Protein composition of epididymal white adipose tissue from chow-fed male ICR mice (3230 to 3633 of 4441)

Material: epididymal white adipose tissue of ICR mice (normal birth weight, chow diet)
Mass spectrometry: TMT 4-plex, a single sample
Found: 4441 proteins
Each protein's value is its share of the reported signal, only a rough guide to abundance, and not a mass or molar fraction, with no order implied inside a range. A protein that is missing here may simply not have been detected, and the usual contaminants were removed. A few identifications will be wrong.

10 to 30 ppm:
{"gene name": "Aass", "description": "Alpha-aminoadipic semialdehyde synthase, mitochondrial"}
{"gene name": "Abi1", "description": "Abl interactor 1"}
{"gene name": "Acrv1", "description": "Acrosomal protein SP-10"}
{"gene name": "Acss1", "description": "Acetyl-coenzyme A synthetase 2-like, mitochondrial"}
{"gene name": "Ago1", "description": "Protein argonaute-1"}
{"gene name": "Ahsp", "description": "Alpha-hemoglobin-stabilizing protein"}
{"gene name": "Alkbh3", "description": "Alpha-ketoglutarate-dependent dioxygenase alkB homolog 3"}
{"gene name": "Ankrd28", "description": "Serine/threonine-protein phosphatase 6 regulatory ankyrin repeat subunit A"}
{"gene name": "Arfrp1", "description": "ADP-ribosylation factor-related protein 1"}
{"gene name": "Arg2", "description": "Arginase-2, mitochondrial"}
{"gene name": "Arhgap45", "description": "Rho GTPase-activating protein 45"}
{"gene name": "Arhgef2", "description": "Rho guanine nucleotide exchange factor 2"}
{"gene name": "Asap1", "description": "Arf-GAP with SH3 domain, ANK repeat and PH domain-containing protein 1"}
{"gene name": "Ate1", "description": "Arginyl-tRNA--protein transferase 1"}
{"gene name": "Atg5", "description": "Autophagy protein 5"}
{"gene name": "Atp11a", "description": "Phospholipid-transporting ATPase IH"}
{"gene name": "Atp7a", "description": "Copper-transporting ATPase 1"}
{"gene name": "Atpaf1", "description": "ATP synthase mitochondrial F1 complex assembly factor 1"}
{"gene name": "B4galt1", "description": "Beta-1,4-galactosyltransferase 1"}
{"gene name": "Bcat1", "description": "Branched-chain-amino-acid aminotransferase, cytosolic"}
{"gene name": "Bcs1l", "description": "Mitochondrial chaperone BCS1"}
{"gene name": "Bin2", "description": "Bridging integrator 2"}
{"gene name": "Birc6", "description": "Dual E2 ubiquitin-conjugating enzyme/E3 ubiquitin-protein ligase BIRC6"}
{"gene name": "Bnip3l", "description": "BCL2/adenovirus E1B 19 kDa protein-interacting protein 3-like"}
{"gene name": "Bola1", "description": "BolA-like protein 1"}
{"gene name": "Brcc3", "description": "Lys-63-specific deubiquitinase BRCC36"}
{"gene name": "Bsph2", "description": "Binder of sperm protein homolog 2"}
{"gene name": "Btd", "description": "Biotinidase"}
{"gene name": "Bzw2", "description": "eIF5-mimic protein 1"}
{"gene name": "C1galt1c1", "description": "C1GALT1-specific chaperone 1"}
{"gene name": "C2cd5", "description": "C2 domain-containing protein 5"}
{"gene name": "Ca14", "description": "Carbonic anhydrase 14"}
{"gene name": "Camlg", "description": "Guided entry of tail-anchored proteins factor CAMLG"}
{"gene name": "Camp", "description": "Cathelicidin antimicrobial peptide"}
{"gene name": "Capn7", "description": "Calpain-7"}
{"gene name": "Carm1", "description": "Histone-arginine methyltransferase CARM1"}
{"gene name": "Ccdc186", "description": "Coiled-coil domain-containing protein 186"}
{"gene name": "Ccdc91", "description": "Coiled-coil domain-containing protein 91"}
{"gene name": "Ccm2", "description": "Cerebral cavernous malformations protein 2 homolog"}
{"gene name": "Ccny", "description": "Cyclin-Y"}
{"gene name": "Cd47", "description": "Leukocyte surface antigen CD47"}
{"gene name": "Cdc16", "description": "Cell division cycle protein 16 homolog"}
{"gene name": "Cdc42ep1", "description": "Cdc42 effector protein 1"}
{"gene name": "Cdk6", "description": "Cyclin-dependent kinase 6"}
{"gene name": "Cers5", "description": "Ceramide synthase 5"}
{"gene name": "Cfd", "description": "Complement factor D"}
{"gene name": "Chek1", "description": "Serine/threonine-protein kinase Chk1"}
{"gene name": "Chm", "description": "Rab proteins geranylgeranyltransferase component A 1"}
{"gene name": "Chmp2a", "description": "Charged multivesicular body protein 2a"}
{"gene name": "Cidec", "description": "Lipid transferase CIDEC"}
{"gene name": "Ckmt1", "description": "Creatine kinase U-type, mitochondrial"}
{"gene name": "Clasp1", "description": "CLIP-associating protein 1"}
{"gene name": "Cldn7", "description": "Claudin-7"}
{"gene name": "Cnn3", "description": "Calponin-3"}
{"gene name": "Cnp", "description": "2',3'-cyclic-nucleotide 3'-phosphodiesterase"}
{"gene name": "Cog8", "description": "Conserved oligomeric Golgi complex subunit 8"}
{"gene name": "Commd4", "description": "COMM domain-containing protein 4"}
{"gene name": "Commd5", "description": "COMM domain-containing protein 5"}
{"gene name": "Copz2", "description": "Coatomer subunit zeta-2"}
{"gene name": "Coro2b", "description": "Coronin-2B"}
{"gene name": "Cox6a1", "description": "Cytochrome c oxidase subunit 6A1, mitochondrial"}
{"gene name": "Cpd", "description": "Carboxypeptidase D"}
{"gene name": "Cpt1b", "description": "Carnitine O-palmitoyltransferase 1, muscle isoform"}
{"gene name": "Crkl", "description": "Crk-like protein"}
{"gene name": "Crlf3", "description": "Cytokine receptor-like factor 3"}
{"gene name": "Cryab", "description": "Alpha-crystallin B chain"}
{"gene name": "Cstf3", "description": "Cleavage stimulation factor subunit 3"}
{"gene name": "Ctbp2", "description": "C-terminal-binding protein 2"}
{"gene name": "Ctso", "description": "Cathepsin O"}
{"gene name": "Cyb5r2", "description": "NADH-cytochrome b5 reductase 2"}
{"gene name": "Cyp2b19/Cyp2b9/Cyp2b10", "description": "Cytochrome P450 2B19"}
{"gene name": "Cyth4", "description": "Cytohesin-4"}
{"gene name": "Daam1", "description": "Disheveled-associated activator of morphogenesis 1"}
{"gene name": "Dag1", "description": "Dystroglycan 1"}
{"gene name": "Dcaf11", "description": "DDB1- and CUL4-associated factor 11"}
{"gene name": "Dclk1", "description": "Serine/threonine-protein kinase DCLK1"}
{"gene name": "Dcun1d3", "description": "DCN1-like protein 3"}
{"gene name": "Ddx42", "description": "ATP-dependent RNA helicase DDX42"}
{"gene name": "Defb20", "description": "Beta-defensin 20"}
{"gene name": "Diaph2", "description": "Protein diaphanous homolog 2"}
{"gene name": "Dis3l2", "description": "DIS3-like exonuclease 2"}
{"gene name": "Dkkl1", "description": "Dickkopf-like protein 1"}
{"gene name": "Dnajb12", "description": "DnaJ homolog subfamily B member 12"}
{"gene name": "Dock9", "description": "Dedicator of cytokinesis protein 9"}
{"gene name": "Dohh", "description": "Deoxyhypusine hydroxylase"}
{"gene name": "Dpagt1", "description": "UDP-N-acetylglucosamine--dolichyl-phosphate N-acetylglucosaminephosphotransferase"}
{"gene name": "Dph5", "description": "Diphthine methyl ester synthase"}
{"gene name": "Dpy19l4", "description": "Probable C-mannosyltransferase DPY19L4"}
{"gene name": "Ecm1", "description": "Extracellular matrix protein 1"}
{"gene name": "Eef1akmt1", "description": "EEF1A lysine methyltransferase 1"}
{"gene name": "Eif2ak2", "description": "Interferon-induced, double-stranded RNA-activated protein kinase"}
{"gene name": "Eif2s3y", "description": "Eukaryotic translation initiation factor 2 subunit 3, Y-linked"}
{"gene name": "Eif3d", "description": "Eukaryotic translation initiation factor 3 subunit D"}
{"gene name": "Eif4e2", "description": "Eukaryotic translation initiation factor 4E type 2"}
{"gene name": "Elmod2", "description": "ELMO domain-containing protein 2"}
{"gene name": "Elp1", "description": "Elongator complex protein 1"}
{"gene name": "Eno2", "description": "Gamma-enolase"}
{"gene name": "Epb41l3", "description": "Band 4.1-like protein 3"}
{"gene name": "Epm2aip1", "description": "EPM2A-interacting protein 1"}
{"gene name": "Ergic2", "description": "Endoplasmic reticulum-Golgi intermediate compartment protein 2"}
{"gene name": "Espn", "description": "Espin"}
{"gene name": "Exoc1", "description": "Exocyst complex component 1"}
{"gene name": "Exoc3", "description": "Exocyst complex component 3"}
{"gene name": "Exoc6b", "description": "Exocyst complex component 6B"}
{"gene name": "F10", "description": "Coagulation factor X"}
{"gene name": "Fads3", "description": "Fatty acid desaturase 3"}
{"gene name": "Far1", "description": "Fatty acyl-CoA reductase 1"}
{"gene name": "Fblim1", "description": "Filamin-binding LIM protein 1"}
{"gene name": "Fbxo4", "description": "F-box only protein 4"}
{"gene name": "Fcn1", "description": "Ficolin-1"}
{"gene name": "Fgf1", "description": "Fibroblast growth factor 1"}
{"gene name": "Fntb", "description": "Protein farnesyltransferase subunit beta"}
{"gene name": "Foxred2", "description": "FAD-dependent oxidoreductase domain-containing protein 2"}
{"gene name": "Frmd8", "description": "FERM domain-containing protein 8"}
{"gene name": "Fuca2", "description": "Plasma alpha-L-fucosidase"}
{"gene name": "G6pd2", "description": "Glucose-6-phosphate 1-dehydrogenase 2"}
{"gene name": "Galnt3", "description": "Polypeptide N-acetylgalactosaminyltransferase 3"}
{"gene name": "Gatm", "description": "Glycine amidinotransferase, mitochondrial"}
{"gene name": "Gcc1", "description": "GRIP and coiled-coil domain-containing protein 1"}
{"gene name": "Gde1", "description": "Glycerophosphodiester phosphodiesterase 1"}
{"gene name": "Get1", "description": "Guided entry of tail-anchored proteins factor 1"}
{"gene name": "Gfm1", "description": "Elongation factor G, mitochondrial"}
{"gene name": "Ggact", "description": "Gamma-glutamylaminecyclotransferase"}
{"gene name": "Ggnbp1", "description": "Gametogenetin-binding protein 1"}
{"gene name": "Ghdc", "description": "GH3 domain-containing protein"}
{"gene name": "Gipc1", "description": "PDZ domain-containing protein GIPC1"}
{"gene name": "Git1", "description": "ARF GTPase-activating protein GIT1"}
{"gene name": "Gk2", "description": "Glycerol kinase 2"}
{"gene name": "Glb1l", "description": "Beta-galactosidase-1-like protein"}
{"gene name": "Glt8d1", "description": "Glycosyltransferase 8 domain-containing protein 1"}
{"gene name": "Glyr1", "description": "Cytokine-like nuclear factor N-PAC"}
{"gene name": "Golph3l", "description": "Golgi phosphoprotein 3-like"}
{"gene name": "Gpat4", "description": "Glycerol-3-phosphate acyltransferase 4"}
{"gene name": "Gpc4/Gpc6", "description": "Glypican-4"}
{"gene name": "Gpnmb", "description": "Transmembrane glycoprotein NMB"}
{"gene name": "Gpr107", "description": "Protein GPR107"}
{"gene name": "Gramd4", "description": "GRAM domain-containing protein 4"}
{"gene name": "Grk2", "description": "Beta-adrenergic receptor kinase 1"}
{"gene name": "Gsdmd", "description": "Gasdermin-D"}
{"gene name": "Gucy1b1", "description": "Guanylate cyclase soluble subunit beta-1"}
{"gene name": "H2-Eb1", "description": "H-2 class II histocompatibility antigen, I-E beta chain"}
{"gene name": "Hdhd5", "description": "Haloacid dehalogenase-like hydrolase domain-containing 5"}
{"gene name": "Heatr5a", "description": "HEAT repeat-containing protein 5A"}
{"gene name": "Hnrnpc", "description": "Heterogeneous nuclear ribonucleoproteins C1/C2"}
{"gene name": "Hnrnpll", "description": "Heterogeneous nuclear ribonucleoprotein L-like"}
{"gene name": "Hoga1", "description": "4-hydroxy-2-oxoglutarate aldolase, mitochondrial"}
{"gene name": "Hs2st1", "description": "Heparan sulfate 2-O-sulfotransferase 1"}
{"gene name": "Hspb8", "description": "Heat shock protein beta-8"}
{"gene name": "Hspbp1", "description": "Hsp70-binding protein 1"}
{"gene name": "Htatsf1", "description": "17S U2 SnRNP complex component HTATSF1"}
{"gene name": "Htra1", "description": "Serine protease HTRA1"}
{"gene name": "Ifih1", "description": "Interferon-induced helicase C domain-containing protein 1"}
{"gene name": "Ift25", "description": "Intraflagellar transport protein 25 homolog"}
{"gene name": "Igkv12-41", "description": "Immunoglobulin kappa chain variable 12-41"}
{"gene name": "Il1rn", "description": "Interleukin-1 receptor antagonist protein"}
{"gene name": "Impdh1", "description": "Inosine-5'-monophosphate dehydrogenase 1"}
{"gene name": "Isca1", "description": "Iron-sulfur cluster assembly 1 homolog, mitochondrial"}
{"gene name": "Iscu", "description": "Iron-sulfur cluster assembly enzyme ISCU"}
{"gene name": "Isg20", "description": "Interferon-stimulated gene 20 kDa protein"}
{"gene name": "Islr", "description": "Immunoglobulin superfamily containing leucine-rich repeat protein"}
{"gene name": "Itch", "description": "E3 ubiquitin-protein ligase Itchy"}
{"gene name": "Itgb1bp1", "description": "Integrin beta-1-binding protein 1"}
{"gene name": "Jam3", "description": "Junctional adhesion molecule C"}
{"gene name": "Kank3", "description": "KN motif and ankyrin repeat domain-containing protein 3"}
{"gene name": "Kifbp", "description": "KIF-binding protein"}
{"gene name": "Kpna6", "description": "Importin subunit alpha-7"}
{"gene name": "L2hgdh", "description": "L-2-hydroxyglutarate dehydrogenase, mitochondrial"}
{"gene name": "Lbp", "description": "Lipopolysaccharide-binding protein"}
{"gene name": "Lhpp", "description": "Phospholysine phosphohistidine inorganic pyrophosphate phosphatase"}
{"gene name": "Loxl1", "description": "Lysyl oxidase homolog 1"}
{"gene name": "Lrrc40", "description": "Leucine-rich repeat-containing protein 40"}
{"gene name": "Ltc4s", "description": "Leukotriene C4 synthase"}
{"gene name": "Ly6c1/Ly6c2", "description": "Lymphocyte antigen 6C1"}
{"gene name": "Ly6g5b", "description": "Lymphocyte antigen 6 complex locus protein G5b"}
{"gene name": "Lyzl1", "description": "Lysozyme-like protein 1"}
{"gene name": "Lyzl6", "description": "Lysozyme-like protein 6"}
{"gene name": "Man1a2", "description": "Mannosyl-oligosaccharide 1,2-alpha-mannosidase IB"}
{"gene name": "Map2k3", "description": "Dual specificity mitogen-activated protein kinase kinase 3"}
{"gene name": "Map3k20", "description": "Mitogen-activated protein kinase kinase kinase 20"}
{"gene name": "Mavs", "description": "Mitochondrial antiviral-signaling protein"}
{"gene name": "Mcam", "description": "Cell surface glycoprotein MUC18"}
{"gene name": "Mcat", "description": "Malonyl-CoA-acyl carrier protein transacylase, mitochondrial"}
{"gene name": "Mcl1", "description": "Induced myeloid leukemia cell differentiation protein Mcl-1 homolog"}
{"gene name": "Mdp1", "description": "Magnesium-dependent phosphatase 1"}
{"gene name": "Ment", "description": "Protein MENT"}
{"gene name": "Mgat1", "description": "Alpha-1,3-mannosyl-glycoprotein 2-beta-N-acetylglucosaminyltransferase"}
{"gene name": "Mical1", "description": "[F-actin]-monooxygenase MICAL1"}
{"gene name": "Miga2", "description": "Mitoguardin 2"}
{"gene name": "Mob2", "description": "MOB kinase activator 2"}
{"gene name": "Mob4", "description": "MOB-like protein phocein"}
{"gene name": "Mov10", "description": "Putative helicase MOV-10"}
{"gene name": "Mpp2", "description": "MAGUK p55 subfamily member 2"}
{"gene name": "Mpv17", "description": "Mitochondrial inner membrane protein Mpv17"}
{"gene name": "Mras", "description": "Ras-related protein M-Ras"}
{"gene name": "Mrpl17", "description": "Large ribosomal subunit protein bL17m"}
{"gene name": "Mrpl23", "description": "Large ribosomal subunit protein uL23m"}
{"gene name": "Mrpl24", "description": "Large ribosomal subunit protein uL24m"}
{"gene name": "Mrpl37", "description": "Large ribosomal subunit protein mL37"}
{"gene name": "Mrpl43", "description": "Large ribosomal subunit protein mL43"}
{"gene name": "Mrps27", "description": "Small ribosomal subunit protein mS27"}
{"gene name": "Mrps34", "description": "Small ribosomal subunit protein mS34"}
{"gene name": "Mrps5", "description": "Small ribosomal subunit protein uS5m"}
{"gene name": "Mrps6", "description": "Small ribosomal subunit protein bS6m"}
{"gene name": "Mrps7", "description": "Small ribosomal subunit protein uS7m"}
{"gene name": "Mt2", "description": "Metallothionein-2"}
{"gene name": "Mtmr1", "description": "Phosphatidylinositol-3-phosphate phosphatase MTMR1"}
{"gene name": "Mtmr3/Mtmr4", "description": "Phosphatidylinositol-3,5-bisphosphate 3-phosphatase MTMR3"}
{"gene name": "Mtmr9", "description": "Myotubularin-related protein 9"}
{"gene name": "Mtnd4", "description": "NADH-ubiquinone oxidoreductase chain 4"}
{"gene name": "Mycbp2", "description": "E3 ubiquitin-protein ligase MYCBP2"}
{"gene name": "Myd88", "description": "Myeloid differentiation primary response protein MyD88"}
{"gene name": "Myo18a", "description": "Unconventional myosin-XVIIIa"}
{"gene name": "Napepld", "description": "N-acyl-phosphatidylethanolamine-hydrolyzing phospholipase D"}
{"gene name": "Ncbp1", "description": "Nuclear cap-binding protein subunit 1"}
{"gene name": "Ncf1", "description": "Neutrophil cytosol factor 1"}
{"gene name": "Ncoa5", "description": "Nuclear receptor coactivator 5"}
{"gene name": "Ndufaf4", "description": "NADH dehydrogenase [ubiquinone] 1 alpha subcomplex assembly factor 4"}
{"gene name": "Necap2", "description": "Adaptin ear-binding coat-associated protein 2"}
{"gene name": "Ngly1", "description": "Peptide-N(4)-(N-acetyl-beta-glucosaminyl)asparagine amidase"}
{"gene name": "Nmnat1", "description": "Nicotinamide/nicotinic acid mononucleotide adenylyltransferase 1"}
{"gene name": "Nop9", "description": "Nucleolar protein 9"}
{"gene name": "Nub1", "description": "NEDD8 ultimate buster 1"}
{"gene name": "Nup35", "description": "Nucleoporin NUP35"}
{"gene name": "Nup85", "description": "Nuclear pore complex protein Nup85"}
{"gene name": "Nup88", "description": "Nuclear pore complex protein Nup88"}
{"gene name": "Nup98", "description": "Nuclear pore complex protein Nup98-Nup96"}
{"gene name": "Nxf1", "description": "Nuclear RNA export factor 1"}
{"gene name": "Odad2", "description": "Outer dynein arm-docking complex subunit 2"}
{"gene name": "Ogfod3", "description": "2-oxoglutarate and iron-dependent oxygenase domain-containing protein 3"}
{"gene name": "Osbpl1a", "description": "Oxysterol-binding protein-related protein 1"}
{"gene name": "Oxsm", "description": "3-oxoacyl-[acyl-carrier-protein] synthase, mitochondrial"}
{"gene name": "P04944", "description": "Ig kappa chain V-VI region NQ5-78.2.6"}
{"gene name": "Pafah2", "description": "Platelet-activating factor acetylhydrolase 2, cytoplasmic"}
{"gene name": "Paox", "description": "Peroxisomal N(1)-acetyl-spermine/spermidine oxidase"}
{"gene name": "Parl", "description": "Presenilin-associated rhomboid-like protein, mitochondrial"}
{"gene name": "Pbld2/Pbld1", "description": "Phenazine biosynthesis-like domain-containing protein 2"}
{"gene name": "Pcmtd1", "description": "Protein-L-isoaspartate O-methyltransferase domain-containing protein 1"}
{"gene name": "Pctp", "description": "Phosphatidylcholine transfer protein"}
{"gene name": "Pdpk1", "description": "3-phosphoinositide-dependent protein kinase 1"}
{"gene name": "Pds5a", "description": "Sister chromatid cohesion protein PDS5 homolog A"}
{"gene name": "Pdzd8", "description": "PDZ domain-containing protein 8"}
{"gene name": "Pelo", "description": "Protein pelota homolog"}
{"gene name": "Pex16", "description": "Peroxisomal membrane protein PEX16"}
{"gene name": "Pggt1b", "description": "Geranylgeranyl transferase type-1 subunit beta"}
{"gene name": "Phykpl", "description": "5-phosphohydroxy-L-lysine phospho-lyase"}
{"gene name": "Pip4k2b", "description": "Phosphatidylinositol 5-phosphate 4-kinase type-2 beta"}
{"gene name": "Pisd", "description": "Phosphatidylserine decarboxylase proenzyme, mitochondrial"}
{"gene name": "Pitpnm1/Pitpnm2", "description": "Membrane-associated phosphatidylinositol transfer protein 1"}
{"gene name": "Piwil4", "description": "Piwi-like protein 4"}
{"gene name": "Pla2g6", "description": "85/88 kDa calcium-independent phospholipase A2"}
{"gene name": "Plcg2", "description": "1-phosphatidylinositol 4,5-bisphosphate phosphodiesterase gamma-2"}
{"gene name": "Pm20d1", "description": "N-fatty-acyl-amino acid synthase/hydrolase PM20D1"}
{"gene name": "Pnpla8", "description": "Calcium-independent phospholipase A2-gamma"}
{"gene name": "Pofut1", "description": "GDP-fucose protein O-fucosyltransferase 1"}
{"gene name": "Ppp3r1", "description": "Calcineurin subunit B type 1"}
{"gene name": "Prpf31", "description": "U4/U6 small nuclear ribonucleoprotein Prp31"}
{"gene name": "Prpf4", "description": "U4/U6 small nuclear ribonucleoprotein Prp4"}
{"gene name": "Prss21", "description": "Testisin"}
{"gene name": "Prss46", "description": "Serine protease 46"}
{"gene name": "Prune2", "description": "Protein prune homolog 2"}
{"gene name": "Psen1", "description": "Presenilin-1"}
{"gene name": "Pter", "description": "N-acetyltaurine hydrolase"}
{"gene name": "Ptk7", "description": "Inactive tyrosine-protein kinase 7"}
{"gene name": "Pttg1ip", "description": "Pituitary tumor-transforming gene 1 protein-interacting protein"}
{"gene name": "Pus10", "description": "tRNA pseudouridine synthase Pus10"}
{"gene name": "Qpctl", "description": "Glutaminyl-peptide cyclotransferase-like protein"}
{"gene name": "Rab24", "description": "Ras-related protein Rab-24"}
{"gene name": "Rab33b", "description": "Ras-related protein Rab-33B"}
{"gene name": "Rab4b", "description": "Ras-related protein Rab-4B"}
{"gene name": "Rabl3", "description": "Rab-like protein 3"}
{"gene name": "Ralgapb", "description": "Ral GTPase-activating protein subunit beta"}
{"gene name": "Raly", "description": "RNA-binding protein Raly"}
{"gene name": "Rap2a", "description": "Ras-related protein Rap-2a"}
{"gene name": "Rasip1", "description": "Ras-interacting protein 1"}
{"gene name": "Rbm10", "description": "RNA-binding protein 10"}
{"gene name": "Rcor3", "description": "REST corepressor 3"}
{"gene name": "Rem1", "description": "GTP-binding protein REM 1"}
{"gene name": "Renbp", "description": "N-acylglucosamine 2-epimerase"}
{"gene name": "Rftn1", "description": "Raftlin"}
{"gene name": "Rhot2", "description": "Mitochondrial Rho GTPase 2"}
{"gene name": "Ripk1", "description": "Receptor-interacting serine/threonine-protein kinase 1"}
{"gene name": "Ripor1", "description": "Rho family-interacting cell polarization regulator 1"}
{"gene name": "Rmdn2", "description": "Regulator of microtubule dynamics protein 2"}
{"gene name": "Rnase12", "description": "Probable inactive ribonuclease-like protein 12"}
{"gene name": "Rnf170", "description": "E3 ubiquitin-protein ligase RNF170"}
{"gene name": "Rp2", "description": "Protein XRP2"}
{"gene name": "Rpa3", "description": "Replication protein A 14 kDa subunit"}
{"gene name": "Rpap3", "description": "RNA polymerase II-associated protein 3"}
{"gene name": "Rpe", "description": "Ribulose-phosphate 3-epimerase"}
{"gene name": "Rprd1a", "description": "Regulation of nuclear pre-mRNA domain-containing protein 1A"}
{"gene name": "Rps6kb1/Rps6kb2", "description": "Ribosomal protein S6 kinase beta-1"}
{"gene name": "RtcA", "description": "RNA 3'-terminal phosphate cyclase"}
{"gene name": "S100a16", "description": "Protein S100-A16"}
{"gene name": "Saraf", "description": "Store-operated calcium entry-associated regulatory factor"}
{"gene name": "Scly", "description": "Selenocysteine lyase"}
{"gene name": "Scrn3", "description": "Secernin-3"}
{"gene name": "Scyl1", "description": "N-terminal kinase-like protein"}
{"gene name": "Sdsl", "description": "Serine dehydratase-like"}
{"gene name": "Selenos", "description": "Selenoprotein S"}
{"gene name": "Septin5", "description": "Septin-5"}
{"gene name": "Serpina3n", "description": "Serine protease inhibitor A3N"}
{"gene name": "Sf3b6", "description": "Splicing factor 3B subunit 6"}
{"gene name": "Sh3bgrl2", "description": "SH3 domain-binding glutamic acid-rich-like protein 2"}
{"gene name": "Sh3gl2", "description": "Endophilin-A1"}
{"gene name": "Sh3pxd2b", "description": "SH3 and PX domain-containing protein 2B"}
{"gene name": "Shc1", "description": "SHC-transforming protein 1"}
{"gene name": "Slc16a7", "description": "Monocarboxylate transporter 2"}
{"gene name": "Slc29a1", "description": "Equilibrative nucleoside transporter 1"}
{"gene name": "Slc35b2", "description": "Adenosine 3'-phospho 5'-phosphosulfate transporter 1"}
{"gene name": "Slc38a10", "description": "Solute carrier family 38 member 10"}
{"gene name": "Slc43a1", "description": "Large neutral amino acids transporter small subunit 3"}
{"gene name": "Smarcb1", "description": "SWI/SNF-related matrix-associated actin-dependent regulator of chromatin subfamily B member 1"}
{"gene name": "Snca", "description": "Alpha-synuclein"}
{"gene name": "Snrnp40", "description": "U5 small nuclear ribonucleoprotein 40 kDa protein"}
{"gene name": "Snrpa1", "description": "U2 small nuclear ribonucleoprotein A'"}
{"gene name": "Snrpc", "description": "U1 small nuclear ribonucleoprotein C"}
{"gene name": "Snrpe", "description": "Small nuclear ribonucleoprotein E"}
{"gene name": "Snx30", "description": "Sorting nexin-30"}
{"gene name": "Sos1", "description": "Son of sevenless homolog 1"}
{"gene name": "Spam1", "description": "Hyaluronidase PH-20"}
{"gene name": "Spata18", "description": "Mitochondria-eating protein"}
{"gene name": "Specc1", "description": "Cytospin-B"}
{"gene name": "Spp2", "description": "Secreted phosphoprotein 24"}
{"gene name": "Spryd7", "description": "SPRY domain-containing protein 7"}
{"gene name": "Sptlc1", "description": "Serine palmitoyltransferase 1"}
{"gene name": "Sptlc2", "description": "Serine palmitoyltransferase 2"}
{"gene name": "Srsf4", "description": "Serine/arginine-rich splicing factor 4"}
{"gene name": "Stard5", "description": "StAR-related lipid transfer protein 5"}
{"gene name": "Stau1", "description": "Double-stranded RNA-binding protein Staufen homolog 1"}
{"gene name": "Strn", "description": "Striatin"}
{"gene name": "Strn4", "description": "Striatin-4"}
{"gene name": "Stx16", "description": "Syntaxin-16"}
{"gene name": "Stx5", "description": "Syntaxin-5"}
{"gene name": "Sult2b1", "description": "Sulfotransferase 2B1"}
{"gene name": "Sumf2", "description": "Inactive C-alpha-formylglycine-generating enzyme 2"}
{"gene name": "Sun1", "description": "SUN domain-containing protein 1"}
{"gene name": "Sympk", "description": "Symplekin"}
{"gene name": "Syn2", "description": "Synapsin-2"}
{"gene name": "Tamm41", "description": "Phosphatidate cytidylyltransferase, mitochondrial"}
{"gene name": "Taok3", "description": "Serine/threonine-protein kinase TAO3"}
{"gene name": "Tax1bp3", "description": "Tax1-binding protein 3"}
{"gene name": "Tbc1d8b", "description": "TBC1 domain family member 8B"}
{"gene name": "Tbcc", "description": "Tubulin-specific chaperone C"}
{"gene name": "Tbce", "description": "Tubulin-specific chaperone E"}
{"gene name": "Tbk1", "description": "Serine/threonine-protein kinase TBK1"}
{"gene name": "Tbrg4", "description": "FAST kinase domain-containing protein 4"}
{"gene name": "Tcn2", "description": "Transcobalamin-2"}
{"gene name": "Tdrd7", "description": "Tudor domain-containing protein 7"}
{"gene name": "Tgfbr3", "description": "Transforming growth factor beta receptor type 3"}
{"gene name": "Thg1l", "description": "Probable tRNA(His) guanylyltransferase"}
{"gene name": "Thnsl1", "description": "Threonine synthase-like 1"}
{"gene name": "Thoc2", "description": "THO complex subunit 2"}
{"gene name": "Thumpd3", "description": "tRNA (guanine(6)-N(2))-methyltransferase THUMP3"}
{"gene name": "Timp2", "description": "Metalloproteinase inhibitor 2"}
{"gene name": "Tle2/Tle1/Tle3/…", "description": "Transducin-like enhancer protein 2"}
{"gene name": "Tmem168", "description": "Transmembrane protein 168"}
{"gene name": "Tmem231", "description": "Transmembrane protein 231"}
{"gene name": "Tmod2", "description": "Tropomodulin-2"}
{"gene name": "Tnfaip8", "description": "Tumor necrosis factor alpha-induced protein 8"}
{"gene name": "Tpd52l1", "description": "Tumor protein D53"}
{"gene name": "Tprg1l", "description": "Tumor protein p63-regulated gene 1-like protein"}
{"gene name": "Tradd", "description": "Tumor necrosis factor receptor type 1-associated DEATH domain protein"}
{"gene name": "Trappc11", "description": "Trafficking protein particle complex subunit 11"}
{"gene name": "Trappc13", "description": "Trafficking protein particle complex subunit 13"}
{"gene name": "Trpv2", "description": "Transient receptor potential cation channel subfamily V member 2"}
{"gene name": "Ttc1", "description": "Tetratricopeptide repeat protein 1"}
{"gene name": "Tuba4a", "description": "Tubulin alpha-4A chain"}
{"gene name": "Txndc9", "description": "Thioredoxin domain-containing protein 9"}
{"gene name": "Ubap2l", "description": "Ubiquitin-associated protein 2-like"}
{"gene name": "Ube2q1", "description": "Ubiquitin-conjugating enzyme E2 Q1"}
{"gene name": "Ubp1", "description": "Upstream-binding protein 1"}
{"gene name": "Uck1", "description": "Uridine-cytidine kinase 1"}
{"gene name": "Uckl1", "description": "Uridine-cytidine kinase-like 1"}
{"gene name": "Uros", "description": "Uroporphyrinogen-III synthase"}
{"gene name": "Usp15", "description": "Ubiquitin carboxyl-terminal hydrolase 15"}
{"gene name": "Usp19", "description": "Ubiquitin carboxyl-terminal hydrolase 19"}
{"gene name": "Usp48", "description": "Ubiquitin carboxyl-terminal hydrolase 48"}
{"gene name": "Uvrag", "description": "UV radiation resistance-associated protein"}
{"gene name": "Vkorc1l1", "description": "Vitamin K epoxide reductase complex subunit 1-like protein 1"}
{"gene name": "Vps13a", "description": "Intermembrane lipid transfer protein VPS13A"}
{"gene name": "Vps37a", "description": "Vacuolar protein sorting-associated protein 37A"}
{"gene name": "Vps37c", "description": "Vacuolar protein sorting-associated protein 37C"}
{"gene name": "Vps39", "description": "Vam6/Vps39-like protein"}
{"gene name": "Vps4a", "description": "Vacuolar protein sorting-associated protein 4A"}
{"gene name": "Vps4b", "description": "Vacuolar protein sorting-associated protein 4B"}
{"gene name": "Vps50", "description": "Syndetin"}
{"gene name": "Vrk1", "description": "Serine/threonine-protein kinase VRK1"}
{"gene name": "Wasf2", "description": "Actin-binding protein WASF2"}
{"gene name": "Washc1", "description": "WASH complex subunit 1"}
{"gene name": "Wdr18", "description": "WD repeat-containing protein 18"}
{"gene name": "Wdr44", "description": "WD repeat-containing protein 44"}
{"gene name": "Wdr7", "description": "WD repeat-containing protein 7"}
{"gene name": "Xpot", "description": "Exportin-T"}
{"gene name": "Xrn1", "description": "5'-3' exoribonuclease 1"}
{"gene name": "Xylb", "description": "Xylulose kinase"}
{"gene name": "Yars2", "description": "Tyrosine--tRNA ligase, mitochondrial"}
{"gene name": "Yif1b", "description": "Protein YIF1B"}
{"gene name": "Zc3hav1", "description": "Zinc finger CCCH-type antiviral protein 1"}
{"gene name": "Zfand2b", "description": "AN1-type zinc finger protein 2B"}
{"gene name": "Zfyve21", "description": "Zinc finger FYVE domain-containing protein 21"}
{"gene name": "Znf330", "description": "Zinc finger protein 330"}
{"gene name": "Zpr1", "description": "Zinc finger protein ZPR1"}
{"gene name": "Zw10", "description": "Centromere/kinetochore protein zw10 homolog"}
{"gene name": "Zzef1", "description": "Zinc finger ZZ-type and EF-hand domain-containing protein 1"}